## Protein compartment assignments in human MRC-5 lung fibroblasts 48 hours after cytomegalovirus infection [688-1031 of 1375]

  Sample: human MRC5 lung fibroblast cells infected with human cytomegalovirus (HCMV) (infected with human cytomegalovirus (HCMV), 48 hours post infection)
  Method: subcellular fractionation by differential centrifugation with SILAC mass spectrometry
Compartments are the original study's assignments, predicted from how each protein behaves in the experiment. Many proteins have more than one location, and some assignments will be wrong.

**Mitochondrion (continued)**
  BCKDHA
  BCKDHB
  BCKDK
  BCL2L13
  BCS1L
  BOLA3
  BPHL
  C1QBP
  CARD19
  CARS2
  CCDC127
  CCDC51
  CDK5RAP1
  CHCHD2
  CHCHD3
  CHCHD4
  CHCHD6
  CLPB
  CLPP
  CLPX
  CMC1
  CNRIP1
  COA3
  COA4
  COA7
  COQ3
  COQ6
  COQ9
  CORO7  UniProt gives Golgi and cytoplasmic vesicle
  COX14
  COX15
  COX16
  COX5A
  COX5B
  COX6B1
  COX6C
  COX7A2
  COX7A2L
  COX7C
  CPOX
  CRAT
  CRYZ  UniProt gives cytoplasm
  CS
  CUTA
  CYCS
  DAP3
  DARS2
  DBT
  DDX28
  DECR1
  DHX30
  DIABLO
  DLAT
  DLD
  DLST
  DMAC2L
  DNAJA3
  DNAJC11
  DNAJC19
  DNAJC30
  EARS2
  ECHS1
  ECI1
  ECSIT
  ELAC2
  ENDOG
  ETFB
  ETFDH
  FAHD1
  FAM136A
  FAM162A
  FAM210A
  FASTKD1
  FASTKD2
  FASTKD5
  FDX1
  FECH
  FH
  FOXRED1
  FUNDC2
  FXN
  GADD45GIP1
  GATB
  GATC
  GATD3
  GCDH
  GCSH
  GFM1
  GHITM
  GLRX5
  GLS
  GLUD1
  GOT2
  GPD2
  GPT2
  GRPEL1
  GRPEL2
  GSR
  GTPBP10  UniProt gives nucleus and nucleolus
  GTPBP8
  GUF1
  GUK1
  HADH
  HADHA
  HADHB
  HCCS
  HDHD5
  HEBP1  UniProt gives cytoplasm
  HIBADH
  HIBCH
  HINT2
  HSCB
  HSD17B10
  HSDL1
  HSPA9
  HSPD1
  HSPE1
  HTRA2
  IARS2
  IDH2
  IDH3A
  IDH3B
  IDH3G
  IMMT
  IPO5  UniProt gives cytoplasm and nucleus
  ISCA2
  ISCU
  IVD
  KGD4
  L2HGDH
  LACTB
  LAP3  UniProt gives cytoplasm
  LARS2
  LETM1
  LONP1
  LRPPRC
  LYRM4
  LYRM7
  MACROD1  UniProt gives nucleus
  MAIP1
  MALSU1
  MCAT
  MCCC2
  MCEE
  MCU
  MCUB
  MCUR1
  ME2
  MECR
  METAP1D
  MFN1
  MFN2
  MGME1
  MICOS13
  MICU1
  MICU2
  MIPEP
  MIX23
  MLYCD
  MMAA
  MMUT
  MPST
  MRM3
  MRPL1
  MRPL10
  MRPL11
  MRPL12
  MRPL13
  MRPL15
  MRPL16
  MRPL17
  MRPL2
  MRPL22
  MRPL23
  MRPL24
  MRPL3
  MRPL30
  MRPL34
  MRPL35
  MRPL37
  MRPL38
  MRPL39
  MRPL4
  MRPL40
  MRPL41
  MRPL42
  MRPL43
  MRPL44
  MRPL45
  MRPL46
  MRPL47
  MRPL48
  MRPL49
  MRPL51
  MRPL53
  MRPL55
  MRPL57
  MRPL9
  MRPS10
  MRPS11
  MRPS12
  MRPS14
  MRPS15
  MRPS16
  MRPS17
  MRPS18B
  MRPS18C
  MRPS2
  MRPS21
  MRPS22
  MRPS23
  MRPS25
  MRPS26
  MRPS27
  MRPS28
  MRPS30
  MRPS31
  MRPS33
  MRPS34
  MRPS35
  MRPS5
  MRPS6
  MRPS9
  MRRF
  MSRA
  MSRB2
  MT-CO2
  MT-ND1
  MTCH1
  MTG1
  MTHFD1L
  MTHFD2
  MTIF3
  MTPAP
  MTRES1
  MTX1
  MTX3
  NADK2
  NARS2
  NAXE
  NDUFA10
  NDUFA11
  NDUFA13
  NDUFA3
  NDUFA4
  NDUFA6
  NDUFA7
  NDUFA9
  NDUFAF1
  NDUFAF2
  NDUFAF4
  NDUFAF5
  NDUFAF7
  NDUFB1
  NDUFB10
  NDUFB11
  NDUFB3
  NDUFB5
  NDUFB6
  NDUFB9
  NDUFC2-KCTD14
  NDUFS1
  NDUFS2
  NDUFS3
  NDUFS4
  NDUFS6
  NDUFS8
  NDUFV1
  NDUFV2
  NDUFV3
  NFS1
  NFU1
  NIPSNAP3A  UniProt gives cytoplasm and cytosol
  NIT2  UniProt gives cytoplasm
  NLN
  NLRX1
  NME6
  NMES1  UniProt gives nucleus
  NNT
  NSUN4
  NT5C3A  UniProt gives cytoplasm and endoplasmic reticulum
  NT5DC2  UniProt gives cytoplasm
  NT5DC3
  NUBPL
  OAT
  OCIAD1  UniProt gives endosome
  OCIAD2
  OGDH
  OPA1
  OXA1L
  OXCT1
  PARK7
  PC
  PCK2
  PDE12
  PDHA1
  PDHB
  PDK2
  PDP1
  PDPR
  PDSS2
  PET117
  PGAM5
  PHB1
  PHB2
  PISD
  PITRM1
  PMPCA
  PMPCB
  PNPT1
  POLDIP2
  PPA2
  PPIF
  PRDX3
  PRDX5
  PTCD1
  PTCD3
  PTGES2  UniProt gives Golgi and cytoplasm
  PTPMT1
  PTRH1
  PTRHD1
  PYCR2
  QRSL1
  RANBP6  UniProt gives cytoplasm and nucleus
  RCC1L
  RDH13
  RIDA
  RMDN1  UniProt gives cytoplasm and cytoskeleton
  RMND1
  ROMO1
  RTN4IP1
  SAMM50
  SARS2
  SCO1
  SDHA
  SDHB
  SDHC
  SFXN1
  SHMT2
  SIRT3
  SLC25A11
  SLC25A12
  SLC25A13
  SLC25A22